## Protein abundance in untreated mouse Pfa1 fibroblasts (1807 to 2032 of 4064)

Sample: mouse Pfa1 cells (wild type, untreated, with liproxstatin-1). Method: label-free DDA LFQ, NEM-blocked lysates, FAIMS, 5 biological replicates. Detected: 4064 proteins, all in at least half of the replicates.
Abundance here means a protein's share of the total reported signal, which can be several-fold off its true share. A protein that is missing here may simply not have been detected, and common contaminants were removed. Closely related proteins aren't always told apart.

Rank	Symbol	Accession	Description	Share (ppm)	Detected in
1807	Clasp1	Q80TV8	CLIP-associating protein 1	51	4/5
1808	Snx9	Q91VH2	Sorting nexin-9	51	5/5
1809	Cab39	Q06138	Calcium-binding protein 39	51	3/5
1810	Cd2ap	Q9JLQ0	CD2-associated protein	51	5/5
1811	Ppp4r3b	Q922R5	Serine/threonine-protein phosphatase 4 regulatory subunit 3B	51	5/5
1812	Exosc10	P56960	Exosome complex component 10	51	4/5
1813	Pbdc1	Q9D0B6	Protein PBDC1	51	5/5
1814	Scp2	P32020	Sterol carrier protein 2	51	5/5
1815	Fdx1	P46656	Adrenodoxin, mitochondrial	51	3/5
1816	Dcaf7	P61963	DDB1- and CUL4-associated factor 7	51	4/5
1817	Dhodh	O35435	Dihydroorotate dehydrogenase (quinone), mitochondrial	51	5/5
1818	Tpm2	P58774	Tropomyosin beta chain	51	5/5
1819	Mrpl21	Q9D1N9	Large ribosomal subunit protein bL21m	51	4/5
1820	Polr1g	Q76KJ5	DNA-directed RNA polymerase I subunit RPA34	51	5/5
1821	Mrpl9	Q99N94	Large ribosomal subunit protein bL9m	51	4/5
1822	Pmpca	Q9DC61	Mitochondrial-processing peptidase subunit alpha	51	5/5
1823	Mvk	Q9R008	Mevalonate kinase	51	5/5
1824	Cstf1	Q99LC2	Cleavage stimulation factor subunit 1	51	5/5
1825	Tsc22d1	P62500	TSC22 domain family protein 1	51	5/5
1826	Chaf1b	Q9D0N7	Chromatin assembly factor 1 subunit B	50	5/5
1827	Ash2l	Q91X20	Set1/Ash2 histone methyltransferase complex subunit ASH2	50	4/5
1828	Tcerg1	Q8CGF7	Transcription elongation regulator 1	50	5/5
1829	Chordc1	Q9D1P4	Cysteine and histidine-rich domain-containing protein 1	50	4/5
1830	Lpp	Q8BFW7	Lipoma-preferred partner homolog	50	5/5
1831	Glipr2	Q9CYL5	Golgi-associated plant pathogenesis-related protein 1	50	5/5
1832	Pals2	Q9JLB0	Protein PALS2	50	5/5
1833	Emc3	Q99KI3	ER membrane protein complex subunit 3	50	5/5
1834	Gcat	O88986	2-amino-3-ketobutyrate coenzyme A ligase, mitochondrial	50	5/5
1835	Aamp	Q3TJ22	Angio-associated migratory cell protein	50	4/5
1836	Noc3l	Q8VI84	Nucleolar complex protein 3 homolog	50	4/5
1837	Pdhx	Q8BKZ9	Pyruvate dehydrogenase protein X component, mitochondrial	50	5/5
1838	Map1s	Q8C052	Microtubule-associated protein 1S	50	5/5
1839	Bicd2	Q921C5	Protein bicaudal D homolog 2	50	5/5
1840	Ppic	P30412	Peptidyl-prolyl cis-trans isomerase C	50	4/5
1841	Clip1	Q922J3	CAP-Gly domain-containing linker protein 1	50	5/5
1842	Dcun1d5	Q9CXV9	DCN1-like protein 5	50	5/5
1843	Zc3h4	Q6ZPZ3	Zinc finger CCCH domain-containing protein 4	50	4/5
1844	Mlkl	Q9D2Y4	Mixed lineage kinase domain-like protein	49	5/5
1845	Pola1	P33609	DNA polymerase alpha catalytic subunit	49	5/5
1846	Rtn3	Q9ES97	Reticulon-3	49	4/5
1847	Tmem209	Q8BRG8	Transmembrane protein 209	49	5/5
1848	Tmx3	Q8BXZ1	Protein disulfide-isomerase TMX3	49	5/5
1849	Timm23	Q9WTQ8	Mitochondrial import inner membrane translocase subunit Tim23	49	4/5
1850	Prp4k	Q61136	Serine/threonine-protein kinase PRP4 homolog	49	4/5
1851	Mrps9	Q9D7N3	Small ribosomal subunit protein uS9m	49	4/5
1852	Usp39	Q3TIX9	Ubiquitin carboxyl-terminal hydrolase 39	49	5/5
1853	Dnajc9	Q91WN1	DnaJ homolog subfamily C member 9	49	5/5
1854	Nsdhl	Q9R1J0	Sterol-4-alpha-carboxylate 3-dehydrogenase, decarboxylating	49	5/5
1855	Pla2g4a	P47713	Cytosolic phospholipase A2	49	5/5
1856	Asl	Q91YI0	Argininosuccinate lyase	49	5/5
1857	Hmga2	P52927	High mobility group protein HMGI-C	49	5/5
1858	Ptbp2	Q91Z31	Polypyrimidine tract-binding protein 2	49	4/5
1859	Ddi2	A2ADY9	Protein DDI1 homolog 2	49	5/5
1860	Uba6	Q8C7R4	Ubiquitin-like modifier-activating enzyme 6	49	5/5
1861	Chp1	P61022	Calcineurin B homologous protein 1	49	4/5
1862	Wdr55	Q9CX97	WD repeat-containing protein 55	49	5/5
1863	Dock7	Q8R1A4	Dedicator of cytokinesis protein 7	48	5/5
1864	Csnk2b	P67871	Casein kinase II subunit beta	48	5/5
1865	Polr2h	Q923G2	DNA-directed RNA polymerases I, II, and III subunit RPABC3	48	5/5
1866	Cdc23	Q8BGZ4	Cell division cycle protein 23 homolog	48	3/5
1867	Tes	P47226	Testin	48	5/5
1868	Ptges3	Q9R0Q7	Prostaglandin E synthase 3	48	3/5
1869	Tulp3	O88413	Tubby-related protein 3	48	5/5
1870	Erlin2	Q8BFZ9	Erlin-2	48	5/5
1871	Pds5a	Q6A026	Sister chromatid cohesion protein PDS5 homolog A	48	5/5
1872	Vps26b	Q8C0E2	Vacuolar protein sorting-associated protein 26B	48	5/5
1873	Sf3b5	Q923D4	Splicing factor 3B subunit 5	48	5/5
1874	Snrpg	P62309	Small nuclear ribonucleoprotein G	48	3/5
1875	Mrps22	Q9CXW2	Small ribosomal subunit protein mS22	48	5/5
1876	Gk	Q64516	Glycerol kinase	48	5/5
1877	Bcar1	Q61140	Breast cancer anti-estrogen resistance protein 1	48	5/5
1878	Wbp11	Q923D5	WW domain-binding protein 11	48	5/5
1879	Ppm1f	Q8CGA0	Protein phosphatase 1F	48	5/5
1880	Mrpl49	Q9CQ40	Large ribosomal subunit protein mL49	48	5/5
1881	Ssbp1	Q9CYR0	Single-stranded DNA-binding protein, mitochondrial	48	5/5
1882	Dctn4	Q8CBY8	Dynactin subunit 4	48	5/5
1883	Nsa2	Q9CR47	Ribosome biogenesis protein NSA2 homolog	48	5/5
1884	Ppp1r2	Q9DCL8	Protein phosphatase inhibitor 2	48	4/5
1885	Scamp3	O35609	Secretory carrier-associated membrane protein 3	48	5/5
1886	P3h1	Q3V1T4	Prolyl 3-hydroxylase 1	48	4/5
1887	Rab35	Q6PHN9	Ras-related protein Rab-35	48	5/5
1888	Clpx	Q9JHS4	ATP-dependent clpX-like chaperone, mitochondrial	47	5/5
1889	Aurkb	O70126	Aurora kinase B	47	5/5
1890	Nvl	Q9DBY8	Nuclear valosin-containing protein-like	47	5/5
1891	Ndufv1	Q91YT0	NADH dehydrogenase [ubiquinone] flavoprotein 1, mitochondrial	47	4/5
1892	Hdgfl2	Q3UMU9	Hepatoma-derived growth factor-related protein 2	47	4/5
1893	Ubtf	P25976	Nucleolar transcription factor 1	47	4/5
1894	Fam98a	Q3TJZ6	Protein FAM98A	47	4/5
1895	Mrps18b	Q99N84	Small ribosomal subunit protein mS40	47	5/5
1896	Poldip2	Q91VA6	Polymerase delta-interacting protein 2	47	4/5
1897	Mrpl15	Q9CPR5	Large ribosomal subunit protein uL15m	47	5/5
1898	Rrp1b	Q91YK2	Ribosomal RNA processing protein 1 homolog B	47	5/5
1899	Vmp1	Q99KU0	Vacuole membrane protein 1	47	4/5
1900	Rabgap1	A2AWA9	Rab GTPase-activating protein 1	47	5/5
1901	Nif3l1	Q9EQ80	NIF3-like protein 1	47	5/5
1902	Akr1c13	Q8VC28	Aldo-keto reductase family 1 member C13	47	5/5
1903	Rnf40	Q3U319	E3 ubiquitin-protein ligase BRE1B	47	4/5
1904	Mmut	P16332	Methylmalonyl-CoA mutase, mitochondrial	47	4/5
1905	Esyt2	Q3TZZ7	Extended synaptotagmin-2	47	5/5
1906	Ptpn11	P35235	Tyrosine-protein phosphatase non-receptor type 11	47	5/5
1907	Atl3	Q91YH5	Atlastin-3	47	5/5
1908	Pole	Q9WVF7	DNA polymerase epsilon catalytic subunit A	47	4/5
1909	Ppp1r18	Q8BQ30	Phostensin	47	5/5
1910	Adh7	Q64437	All-trans-retinol dehydrogenase [NAD(+)] ADH7	47	5/5
1911	Rbm15	Q0VBL3	RNA-binding protein 15	47	5/5
1912	Ndufab1	Q9CR21	Acyl carrier protein, mitochondrial	47	4/5
1913	Dst	Q91ZU6	Dystonin	47	5/5
1914	Atp6v1g1	Q9CR51	V-type proton ATPase subunit G 1	46	5/5
1915	Ada	P03958	Adenosine deaminase	46	5/5
1916	Nop10	Q9CQS2	H/ACA ribonucleoprotein complex subunit 3	46	5/5
1917	Rae1	Q8C570	mRNA export factor	46	4/5
1918	Zc3h14	Q8BJ05	Zinc finger CCCH domain-containing protein 14	46	5/5
1919	Pdlim2	Q8R1G6	PDZ and LIM domain protein 2	46	5/5
1920	Slx9	P58468	Ribosome biogenesis protein SLX9 homolog	46	5/5
1921	Ccnb2	P30276	G2/mitotic-specific cyclin-B2	46	3/5
1922	Ap3m1	Q9JKC8	AP-3 complex subunit mu-1	46	5/5
1923	Col6a3	E9PWQ3	Collagen alpha-3(VI) chain	46	5/5
1924	Epb41l1	E9PV14	Erythrocyte membrane protein band 4.1 like 1	46	5/5
1925	Usp47	Q8BY87	Ubiquitin carboxyl-terminal hydrolase 47	46	5/5
1926	Scamp2	Q9ERN0	Secretory carrier-associated membrane protein 2	46	4/5
1927	Vasn	Q9CZT5	Vasorin	46	4/5
1928	Lnpk	Q7TQ95	Endoplasmic reticulum junction formation protein lunapark	46	5/5
1929	Frg1	P97376	Protein FRG1	46	5/5
1930	Hmbs	P22907	Porphobilinogen deaminase	46	4/5
1931	Mrpl45	Q9D0Q7	Large ribosomal subunit protein mL45	46	5/5
1932	Ifi35	Q9D8C4	Interferon-induced 35 kDa protein homolog	46	5/5
1933	Mtch2	Q791V5	Mitochondrial carrier homolog 2	46	4/5
1934	Ythdf3	Q8BYK6	YTH domain-containing family protein 3	46	5/5
1935	Lamtor1	Q9CQ22	Ragulator complex protein LAMTOR1	46	4/5
1936	Nme4	Q9WV84	Nucleoside diphosphate kinase, mitochondrial	46	4/5
1937	Txn2	P97493	Thioredoxin, mitochondrial	46	3/5
1938	Prim2	P33610	DNA primase large subunit	46	4/5
1939	Mre11	Q61216	Double-strand break repair protein MRE11	46	4/5
1940	Dimt1	Q9D0D4	Dimethyladenosine transferase	45	5/5
1941	Dnaja3	Q99M87	DnaJ homolog subfamily A member 3, mitochondrial	45	5/5
1942	Pelp1	Q9DBD5	Proline-, glutamic acid- and leucine-rich protein 1	45	5/5
1943	Gak	Q99KY4	Cyclin-G-associated kinase	45	5/5
1944	Fkbp8	O35465	Peptidyl-prolyl cis-trans isomerase FKBP8	45	5/5
1945	Zc2hc1a	Q8BJH1	Zinc finger C2HC domain-containing protein 1A	45	4/5
1946	Ahsa2	Q8N9S3	Activator of 90 kDa heat shock protein ATPase homolog 2	45	4/5
1947	Aqr	Q8CFQ3	RNA helicase aquarius	45	5/5
1948	Ahctf1	Q8CJF7	Protein ELYS	45	5/5
1949	Htra2	Q9JIY5	Serine protease HTRA2, mitochondrial	45	5/5
1950	Nosip	Q9D6T0	Nitric oxide synthase-interacting protein	45	5/5
1951	Spag7	Q7TNE3	Sperm-associated antigen 7	45	5/5
1952	Lrrc40	Q9CRC8	Leucine-rich repeat-containing protein 40	45	5/5
1953	Utrn	E9Q6R7	Utrophin	45	5/5
1954	Wiz	O88286	Protein Wiz	45	5/5
1955	Tsg101	Q61187	Tumor susceptibility gene 101 protein	45	4/5
1956	Traf2	P39429	TNF receptor-associated factor 2	45	4/5
1957	Ripk1	Q60855	Receptor-interacting serine/threonine-protein kinase 1	45	5/5
1958	Cbr2	P08074	Carbonyl reductase [NADPH] 2	45	4/5
1959	Sra1	Q80VJ2	Steroid receptor RNA activator 1	44	5/5
1960	Hs1bp3	Q3TC93	HCLS1-binding protein 3	44	5/5
1961	Nup160	Q9Z0W3	Nuclear pore complex protein Nup160	44	5/5
1962	Incenp	Q9WU62	Inner centromere protein	44	5/5
1963	Utp3	Q9JI13	Something about silencing protein 10	44	5/5
1964	Plpbp	Q9Z2Y8	Pyridoxal phosphate homeostasis protein	44	5/5
1965	Wipi2	Q80W47	WD repeat domain phosphoinositide-interacting protein 2	44	4/5
1966	Smpdl3b	P58242	Acid sphingomyelinase-like phosphodiesterase 3b	44	5/5
1967	Adrm1	Q9JKV1	Proteasomal ubiquitin receptor ADRM1	44	5/5
1968	Rap1gds1	E9Q912	Rap1 GTPase-GDP dissociation stimulator 1	44	5/5
1969	Snx12	O70493	Sorting nexin-12	44	4/5
1970	Xrn1	P97789	5'-3' exoribonuclease 1	44	4/5
1971	Riok2	Q9CQS5	Serine/threonine-protein kinase RIO2	44	5/5
1972	Acaa1a/Acaa1b	Q921H8	3-ketoacyl-CoA thiolase A, peroxisomal	44	4/5
1973	Ube2z	Q3UE37	Ubiquitin-conjugating enzyme E2 Z	44	4/5
1974	Colec12	Q8K4Q8	Collectin-12	44	4/5
1975	Nup153	E9Q3G8	Nuclear pore complex protein Nup153	44	5/5
1976	Celf1	P28659	CUGBP Elav-like family member 1	44	5/5
1977	Mrps6	P58064	Small ribosomal subunit protein bS6m	44	4/5
1978	Mtch1	Q791T5	Mitochondrial carrier homolog 1	44	4/5
1979	Coa3	Q9D2R6	Cytochrome c oxidase assembly factor 3 homolog, mitochondrial	44	4/5
1980	Crlf3	Q9Z2L7	Cytokine receptor-like factor 3	44	4/5
1981	Rfc3	Q8R323	Replication factor C subunit 3	44	5/5
1982	Nradd	Q8CJ26	Death domain-containing membrane protein NRADD	44	4/5
1983	Ube4b	Q9ES00	Ubiquitin conjugation factor E4 B	44	5/5
1984	Gphn	Q8BUV3	Gephyrin	44	5/5
1985	Prrc2b	Q7TPM1	Protein PRRC2B	44	5/5
1986	Wdr33	Q8K4P0	pre-mRNA 3' end processing protein WDR33	44	5/5
1987	Syn1	O88935	Synapsin-1	44	4/5
1988	Rai14	Q9EP71	Ankycorbin	44	5/5
1989	Unc119b	Q8C4B4	Protein unc-119 homolog B	44	4/5
1990	Otud4	B2RRE7	OTU domain-containing protein 4	44	5/5
1991	Ccar2	Q8VDP4	Cell cycle and apoptosis regulator protein 2	44	5/5
1992	Sdf2l1	Q9ESP1	Stromal cell-derived factor 2-like protein 1	43	5/5
1993	Mia3	Q8BI84	Transport and Golgi organization protein 1 homolog	43	5/5
1994	P4ha2	Q60716	Prolyl 4-hydroxylase subunit alpha-2	43	5/5
1995	Chmp5	Q9D7S9	Charged multivesicular body protein 5	43	4/5
1996	Mpst	Q99J99	3-mercaptopyruvate sulfurtransferase	43	4/5
1997	Cdc73	Q8JZM7	Parafibromin	43	5/5
1998	Aen	Q9CZI9	Apoptosis-enhancing nuclease	43	5/5
1999	Ctsd	P18242	Cathepsin D	43	5/5
2000	Polr1a	O35134	DNA-directed RNA polymerase I subunit RPA1	43	5/5
2001	Nt5dc2	A0A2I3BR81	5'-nucleotidase domain containing 2	43	4/5
2002	Znhit6	Q3UFB2	Box C/D snoRNA protein 1	43	4/5
2003	Pofut1	Q91ZW2	GDP-fucose protein O-fucosyltransferase 1	43	4/5
2004	Csnk1a1	Q8BK63	Casein kinase I isoform alpha	43	4/5
2005	Cfap20	Q8BTU1	Cilia- and flagella-associated protein 20	43	4/5
2006	Rpia	P47968	Ribose-5-phosphate isomerase	43	4/5
2007	Hmgn1	P18608	Non-histone chromosomal protein HMG-14	43	3/5
2008	Lgals9	O08573	Galectin-9	43	5/5
2009	Lrpap1	P55302	Alpha-2-macroglobulin receptor-associated protein	43	4/5
2010	Cdc20	Q9JJ66	Cell division cycle protein 20 homolog	43	4/5
2011	Lypla1	P97823	Acyl-protein thioesterase 1	43	3/5
2012	Gpatch4	Q3TFK5	G patch domain-containing protein 4	43	5/5
2013	Rbm34	Q8C5L7	RNA-binding protein 34	43	4/5
2014	Pgm2	Q7TSV4	Phosphopentomutase	43	5/5
2015	Wdr45b	Q9CR39	WD repeat domain phosphoinositide-interacting protein 3	43	4/5
2016	Ift22	Q9DAI2	Intraflagellar transport protein 22 homolog	43	4/5
2017	Abcb6	Q9DC29	ATP-binding cassette sub-family B member 6	43	4/5
2018	Cks1b	P61025	Cyclin-dependent kinases regulatory subunit 1	43	4/5
2019	Ddx31	Q6NZQ2	ATP-dependent DNA helicase DDX31	43	5/5
2020	Ercc6l	Q8BHK9	DNA excision repair protein ERCC-6-like	43	4/5
2021	Ufsp2	Q99K23	Ufm1-specific protease 2	43	4/5
2022	Ylpm1	Q9R0I7	YLP motif-containing protein 1	43	5/5
2023	Necap2	Q9D1J1	Adaptin ear-binding coat-associated protein 2	43	4/5
2024	Tjap1	Q9DCD5	Tight junction-associated protein 1	43	5/5
2025	Sp1	O89090	Transcription factor Sp1	43	5/5
2026	Ccnk	O88874	Cyclin-K	43	4/5
2027	Sdcbp	O08992	Syntenin-1	43	4/5
2028	Src	P05480	Proto-oncogene tyrosine-protein kinase Src	43	5/5
2029	Gclc	P97494	Glutamate--cysteine ligase catalytic subunit	42	4/5
2030	Ncoa5	Q91W39	Nuclear receptor coactivator 5	42	5/5
2031	Fosl2	P47930	Fos-related antigen 2	42	3/5
2032	Ak1	Q9R0Y5	Adenylate kinase isoenzyme 1	42	4/5